Title: truB tRNA pseudouridine synthase B, Francisella tularensis

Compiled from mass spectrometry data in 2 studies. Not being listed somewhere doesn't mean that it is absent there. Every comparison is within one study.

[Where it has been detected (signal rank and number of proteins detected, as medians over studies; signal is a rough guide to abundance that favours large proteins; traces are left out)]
* cultured cells	#850 of 1300 (1 study)

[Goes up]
* lpxD1 null mutant vs wild type, both at 18 °C — membrane-enriched fraction of Francisella tularensis subsp. novicida U112 cultures — 2.4× (n=3)
* lpxD1 null mutant vs wild type, both at 21 °C — membrane-enriched fraction of Francisella tularensis subsp. novicida U112 cultures — 2.6× (n=3)